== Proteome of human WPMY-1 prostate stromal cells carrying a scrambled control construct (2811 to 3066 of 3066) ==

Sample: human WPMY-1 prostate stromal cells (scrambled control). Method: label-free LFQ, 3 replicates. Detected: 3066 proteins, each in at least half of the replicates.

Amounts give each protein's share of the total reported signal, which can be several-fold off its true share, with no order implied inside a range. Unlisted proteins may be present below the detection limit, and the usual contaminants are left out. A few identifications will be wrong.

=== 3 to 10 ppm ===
gene	accession	description
ABCD3	P28288	ATP-binding cassette sub-family D member 3
ABHD11	Q8NFV4	sn-1-specific diacylglycerol lipase ABHD11
ABRAXAS2	Q15018	BRISC complex subunit Abraxas 2
ACAA1	P09110	3-ketoacyl-CoA thiolase, peroxisomal
ACOT13	Q9NPJ3	Acyl-coenzyme A thioesterase 13
ACP2	P11117	Lysosomal acid phosphatase
AGO3/AGO2/AGO1	Q9H9G7	Protein argonaute-3
AHNAK2	Q8IVF2	Protein AHNAK2
AKAP8L	Q9ULX6	A-kinase anchor protein 8-like
AKT2	P31751	RAC-beta serine/threonine-protein kinase
ALDH7A1	P49419	Alpha-aminoadipic semialdehyde dehydrogenase
ALG1	Q9BT22	Chitobiosyldiphosphodolichol beta-mannosyltransferase
ANAPC5	Q9UJX4	Anaphase-promoting complex subunit 5
ANKRD13A	Q8IZ07	Ankyrin repeat domain-containing protein 13A
ANXA3	P12429	Annexin A3
APLP2	Q06481	Amyloid beta precursor like protein 2
ARFIP2	P53365	Arfaptin-2
ARGLU1	Q9NWB6	Arginine and glutamate-rich protein 1
ARHGEF12	Q9NZN5	Rho guanine nucleotide exchange factor 12
ARHGEF18	Q6ZSZ5	Rho guanine nucleotide exchange factor 18
ARIH1	Q9Y4X5	E3 ubiquitin-protein ligase ARIH1
ATG101	Q9BSB4	Autophagy-related protein 101
ATG16L1	Q676U5	Autophagy-related protein 16-1
ATG4B	Q9Y4P1	Cysteine protease ATG4B
BCS1L	Q9Y276	Mitochondrial chaperone BCS1
BIRC6	Q9NR09	Dual E2 ubiquitin-conjugating enzyme/E3 ubiquitin-protein ligase BIRC6
C2orf49	Q9BVC5	Ashwin
C8orf33	Q9H7E9	UPF0488 protein C8orf33
CACTIN	Q8WUQ7	Splicing factor Cactin
CAMK2D	Q13557	Calcium/calmodulin-dependent protein kinase type II subunit delta
CAPN7	Q9Y6W3	Calpain-7
CCDC51	Q96ER9	Mitochondrial potassium channel
CCDC8	Q9H0W5	Coiled-coil domain-containing protein 8
CCNA2	P20248	Cyclin-A2
CCNH	P51946	Cyclin-H
CCNT1	O60563	Cyclin-T1
CCZ1/CCZ1B	P86791	Vacuolar fusion protein CCZ1 homolog
CD276	Q5ZPR3	CD276 antigen
CDC23	Q9UJX2	Cell division cycle protein 23 homolog
CDC27	P30260	Cell division cycle protein 27 homolog
CDK5RAP3	Q96JB5	CDK5 regulatory subunit-associated protein 3
CDK7	P50613	Cyclin-dependent kinase 7
CDKN2AIP	Q9NXV6	CDKN2A-interacting protein
CEP170B	Q9Y4F5	Centrosomal protein of 170 kDa protein B
CEP41	Q9BYV8	Centrosomal protein of 41 kDa
CFAP36	Q96G28	Cilia- and flagella-associated protein 36
CHAF1B	Q13112	Chromatin assembly factor 1 subunit B
CHAMP1	Q96JM3	Chromosome alignment-maintaining phosphoprotein 1
CHD3	Q12873	Chromodomain-helicase-DNA-binding protein 3
CHMP3	Q9Y3E7	Charged multivesicular body protein 3
CHMP7	Q8WUX9	Charged multivesicular body protein 7
CHP1	Q99653	Calcineurin B homologous protein 1
CNN1	P51911	Calponin-1
CNOT3	O75175	CCR4-NOT transcription complex subunit 3
COA4	Q9NYJ1	Cytochrome c oxidase assembly factor 4 homolog, mitochondrial
COG3	Q96JB2	Conserved oligomeric Golgi complex subunit 3
COG6	Q9Y2V7	Conserved oligomeric Golgi complex subunit 6
COIL	P38432	Coilin
COMMD2	Q86X83	COMM domain-containing protein 2
COMMD3	Q9UBI1	COMM domain-containing protein 3
CORO7	P57737	Coronin-7
CPD	O75976	Carboxypeptidase D
CSNK1A1	P48729	Casein kinase I isoform alpha
CTTNBP2NL	Q9P2B4	CTTNBP2 N-terminal-like protein
CWC25	Q9NXE8	Pre-mRNA-splicing factor CWC25 homolog
CYB5R1	Q9UHQ9	NADH-cytochrome b5 reductase 1
DCP1A	Q9NPI6	mRNA-decapping enzyme 1A
DERL1	Q9BUN8	Derlin-1
DHX37	Q8IY37	Probable ATP-dependent RNA helicase DHX37
DHX8	Q14562	ATP-dependent RNA helicase DHX8
DLC1	Q96QB1	Rho GTPase-activating protein 7
DNAAF10	Q96MX6	Dynein axonemal assembly factor 10
DNAJB12	Q9NXW2	DnaJ homolog subfamily B member 12
DNAJC10	Q8IXB1	DnaJ homolog subfamily C member 10
DNAJC17	Q9NVM6	DnaJ homolog subfamily C member 17
DNM1	Q05193	Dynamin-1
DTD1	Q8TEA8	D-aminoacyl-tRNA deacylase 1
DTX3L	Q8TDB6	E3 ubiquitin-protein ligase DTX3L
ECT2	Q9H8V3	Protein ECT2
EED	O75530	Polycomb protein EED
EHMT2	Q96KQ7	Histone-lysine N-methyltransferase EHMT2
EXOC4	Q96A65	Exocyst complex component 4
FAM114A2	Q9NRY5	Protein FAM114A2
FAM136A	Q96C01	Protein FAM136A
FBXO28	Q9NVF7	F-box only protein 28
FMR1	Q06787	Fragile X messenger ribonucleoprotein 1
FNBP4	Q8N3X1	Formin-binding protein 4
FNDC3A	Q9Y2H6	Fibronectin type-III domain-containing protein 3A
FOCAD	Q5VW36	Focadhesin
FOSL2	P15408	Fos-related antigen 2
FOXK1	P85037	Forkhead box protein K1
FTSJ1	Q9UET6	tRNA (cytidine(32)/guanosine(34)-2'-O)-methyltransferase
FXN	Q16595	Frataxin, mitochondrial
GAR1	Q9NY12	H/ACA ribonucleoprotein complex subunit 1
GLE1	Q53GS7	mRNA export factor GLE1
GNB4	Q9HAV0	Guanine nucleotide-binding protein subunit beta-4
GON7	Q9BXV9	EKC/KEOPS complex subunit GON7
GOSR2	O14653	Golgi SNAP receptor complex member 2
GPATCH8	Q9UKJ3	G patch domain-containing protein 8
GSTK1	Q9Y2Q3	Glutathione S-transferase kappa 1
GSTM2	P28161	Glutathione S-transferase Mu 2
GTF2E2	P29084	Transcription initiation factor IIE subunit beta
GTF3C2	Q8WUA4	General transcription factor 3C polypeptide 2
HAUS8	Q9BT25	HAUS augmin-like complex subunit 8
HMGN1	P05114	Non-histone chromosomal protein HMG-14
HSPB6	O14558	Heat shock protein beta-6
HTT	P42858	Huntingtin
IAH1	Q2TAA2	Isoamyl acetate-hydrolyzing esterase 1 homolog
ICMT	O60725	Protein-S-isoprenylcysteine O-methyltransferase
IFRD1	O00458	Interferon-related developmental regulator 1
IL6ST	P40189	Interleukin-6 receptor subunit beta
ITGB5	P18084	Integrin beta-5
JUN	P05412	Transcription factor Jun
JUNB	P17275	Transcription factor JunB
KIF15	Q9NS87	Kinesin-like protein KIF15
KIF1B	O60333	Kinesin-like protein KIF1B
KNSTRN	Q9Y448	Small kinetochore-associated protein
LACTB	P83111	Serine beta-lactamase-like protein LACTB, mitochondrial
LANCL1	O43813	Glutathione S-transferase LANCL1
LARP4B	Q92615	La-related protein 4B
LEMD3	Q9Y2U8	Inner nuclear membrane protein Man1
LHPP	Q9H008	Phospholysine phosphohistidine inorganic pyrophosphate phosphatase
LMAN2L	Q9H0V9	VIP36-like protein
LRRFIP2	Q9Y608	Leucine-rich repeat flightless-interacting protein 2
LTV1	Q96GA3	Protein LTV1 homolog
MAN2A1	Q16706	Alpha-mannosidase 2
MAP4K4	O95819	Mitogen-activated protein kinase kinase kinase kinase 4
MAP7D3	Q8IWC1	MAP7 domain-containing protein 3
MCAT	Q8IVS2	Malonyl-CoA-acyl carrier protein transacylase, mitochondrial
MED4	Q9NPJ6	Mediator of RNA polymerase II transcription subunit 4
METTL13	Q8N6R0	eEF1A lysine and N-terminal methyltransferase
MICAL2	O94851	[F-actin]-monooxygenase MICAL2
MID1	O15344	E3 ubiquitin-protein ligase Midline-1
MLST8	Q9BVC4	Target of rapamycin complex subunit LST8
MME	P08473	Neprilysin
MPDZ	O75970	Multiple PDZ domain protein
MPHOSPH6	Q99547	M-phase phosphoprotein 6
MRM3	Q9HC36	rRNA methyltransferase 3, mitochondrial
MRPL47	Q9HD33	Large ribosomal subunit protein uL29m
MRPL58	Q14197	Large ribosomal subunit protein mL62
MRPS28	Q9Y2Q9	Small ribosomal subunit protein bS1m
MTOR	P42345	Serine/threonine-protein kinase mTOR
MVK	Q03426	Mevalonate kinase
MYO18A	Q92614	Unconventional myosin-XVIIIa
MYO6	Q9UM54	Unconventional myosin-VI
MZT2B/MZT2A	Q6NZ67	Mitotic-spindle organizing protein 2B
NABP2	Q9BQ15	SOSS complex subunit B1
NCAPG2	Q86XI2	Condensin-2 complex subunit G2
NCBP3	Q53F19	Nuclear cap-binding protein subunit 3
NDUFAF3	Q9BU61	NADH dehydrogenase [ubiquinone] 1 alpha subcomplex assembly factor 3
NDUFAF4	Q9P032	NADH dehydrogenase [ubiquinone] 1 alpha subcomplex assembly factor 4
NDUFB1	O75438	NADH dehydrogenase [ubiquinone] 1 beta subcomplex subunit 1
NEDD4L	Q96PU5	E3 ubiquitin-protein ligase NEDD4-like
NEMF	O60524	Ribosome quality control complex subunit NEMF
NF2	P35240	Merlin
NFATC2IP	Q8NCF5	NFATC2-interacting protein
NFXL1	Q6ZNB6	NF-X1-type zinc finger protein NFXL1
NIPBL	Q6KC79	Nipped-B-like protein
NRBF2	Q96F24	Nuclear receptor-binding factor 2
NSUN5	Q96P11	28S rRNA (cytosine-C(5))-methyltransferase
NT5C3A	Q9H0P0	Cytosolic 5'-nucleotidase 3A
NUDT4	Q9NZJ9	Diphosphoinositol polyphosphate phosphohydrolase 2
ORC4	O43929	Origin recognition complex subunit 4
PCLAF	Q15004	PCNA-associated factor
PDHX	O00330	Pyruvate dehydrogenase protein X component, mitochondrial
PDPK1/PDPK2P	O15530	3-phosphoinositide-dependent protein kinase 1
PHF3	Q92576	PHD finger protein 3
PHF6	Q8IWS0	PHD finger protein 6
PHLDB2	Q86SQ0	Pleckstrin homology-like domain family B member 2
PIK3C3	Q8NEB9	Phosphatidylinositol 3-kinase catalytic subunit type 3
PIP4K2B	P78356	Phosphatidylinositol 5-phosphate 4-kinase type-2 beta
PJA2	O43164	E3 ubiquitin-protein ligase Praja-2
PLCB4	Q15147	1-phosphatidylinositol 4,5-bisphosphate phosphodiesterase beta-4
PNPLA6	Q8IY17	Patatin-like phospholipase domain-containing protein 6
POGLUT1	Q8NBL1	Protein O-glucosyltransferase 1
POLR1B	Q9H9Y6	DNA-directed RNA polymerase I subunit RPA2
POLR1F	Q3B726	DNA-directed RNA polymerase I subunit RPA43
POLR3F	Q9H1D9	DNA-directed RNA polymerase III subunit RPC6
POM121C	A8CG34	Nuclear envelope pore membrane protein POM 121C
PPM1B	O75688	Protein phosphatase 1B
PPP3R1	P63098	Calcineurin subunit B type 1
PRKAG1	P54619	5'-AMP-activated protein kinase subunit gamma-1
PRRC2B	Q5JSZ5	Protein PRRC2B
PTBP3	O95758	Polypyrimidine tract-binding protein 3
PTPRF	P10586	Receptor-type tyrosine-protein phosphatase F
Q6ZSR9	Q6ZSR9	Uncharacterized protein FLJ45252
QNG1	Q5T6V5	Queuosine 5'-phosphate N-glycosylase/hydrolase
RAB22A	Q9UL26	Ras-related protein Rab-22A
RAB34	Q9BZG1	Ras-related protein Rab-34
RB1CC1	Q8TDY2	RB1-inducible coiled-coil protein 1
RBM12B	Q8IXT5	RNA-binding protein 12B
RBM7	Q9Y580	RNA-binding protein 7
RIPK1	Q13546	Receptor-interacting serine/threonine-protein kinase 1
RNASEH1	O60930	Ribonuclease H1
ROCK1	Q13464	Rho-associated protein kinase 1
RSRC2	Q7L4I2	Arginine/serine-rich coiled-coil protein 2
RXRB/RXRA	P28702	Retinoic acid receptor RXR-beta
SAMD4B	Q5PRF9	Protein Smaug homolog 2
SCPEP1	Q9HB40	Retinoid-inducible serine carboxypeptidase
SIRT1	Q96EB6	NAD-dependent protein deacetylase sirtuin-1
SKIC2	Q15477	Superkiller complex protein 2
SLAIN2	Q9P270	SLAIN motif-containing protein 2
SLC12A2	P55011	Solute carrier family 12 member 2
SLC35E1	Q96K37	Solute carrier family 35 member E1
SMARCAD1	Q9H4L7	SWI/SNF-related matrix-associated actin-dependent regulator of chromatin subfamily A containing DEAD/H box 1
SMARCD1	Q96GM5	SWI/SNF-related matrix-associated actin-dependent regulator of chromatin subfamily D member 1
SNTB2	Q13425	Beta-2-syntrophin
SNX4	O95219	Sorting nexin-4
SOAT1	P35610	Sterol O-acyltransferase 1
SPATS2	Q86XZ4	Spermatogenesis-associated serine-rich protein 2
SPNS1	Q9H2V7	Protein spinster homolog 1
SPR	P35270	Sepiapterin reductase
SPTLC2	O15270	Serine palmitoyltransferase 2
STARD7	Q9NQZ5	StAR-related lipid transfer protein 7, mitochondrial
STX3	Q13277	Syntaxin-3
STX8	Q9UNK0	Syntaxin-8
STXBP2	Q15833	Syntaxin-binding protein 2
STXBP3	O00186	Syntaxin-binding protein 3
SURF6	O75683	Surfeit locus protein 6
TAB1	Q15750	TGF-beta-activated kinase 1 and MAP3K7-binding protein 1
TERF2	Q15554	Telomeric repeat-binding factor 2
TFCP2	Q12800	Alpha-globin transcription factor CP2
THADA	Q6YHU6	tRNA (32-2'-O)-methyltransferase regulator THADA
TLN2	Q9Y4G6	Talin-2
TMED8	Q6PL24	Protein TMED8
TMEM209	Q96SK2	Transmembrane protein 209
TMEM30A	Q9NV96	Cell cycle control protein 50A
TOMM5	Q8N4H5	Mitochondrial import receptor subunit TOM5 homolog
TOR1B	O14657	Torsin-1B
TOX4	O94842	TOX high mobility group box family member 4
TP53I3	Q53FA7	Quinone oxidoreductase PIG3
TP53RK	Q96S44	EKC/KEOPS complex subunit TP53RK
TRIM32	Q13049	E3 ubiquitin-protein ligase TRIM32
TRNAU1AP	Q9NX07	tRNA selenocysteine 1-associated protein 1
TSC22D2	O75157	TSC22 domain family protein 2
TSEN34	Q9BSV6	tRNA-splicing endonuclease subunit Sen34
TSPYL5	Q86VY4	Testis-specific Y-encoded-like protein 5
UBAC2	Q8NBM4	Ubiquitin-associated domain-containing protein 2
UBASH3B	Q8TF42	Ubiquitin-associated and SH3 domain-containing protein B
UQCR10	Q9UDW1	Cytochrome b-c1 complex subunit 9
USP19	O94966	Ubiquitin carboxyl-terminal hydrolase 19
USP22	Q9UPT9	Ubiquitin carboxyl-terminal hydrolase 22
VCPIP1	Q96JH7	Deubiquitinating protein VCPIP1
VPS37A	Q8NEZ2	Vacuolar protein sorting-associated protein 37A
VPS52	Q8N1B4	Vacuolar protein sorting-associated protein 52 homolog
VTI1A	Q96AJ9	Vesicle transport through interaction with t-SNAREs homolog 1A
WDR33	Q9C0J8	pre-mRNA 3' end processing protein WDR33
XRN1	Q8IZH2	5'-3' exoribonuclease 1
ZBTB21	Q9ULJ3	Zinc finger and BTB domain-containing protein 21
ZC3HC1	Q86WB0	Zinc finger C3HC-type protein 1
ZFPL1	O95159	Zinc finger protein-like 1
ZNF330	Q9Y3S2	Zinc finger protein 330
ZWILCH	Q9H900	Protein zwilch homolog

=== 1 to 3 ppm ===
gene	accession	protein
MECP2	P51608	Methyl-CpG-binding protein 2
MED11	Q9P086	Mediator of RNA polymerase II transcription subunit 11
UBR7	Q8N806	Putative E3 ubiquitin-protein ligase UBR7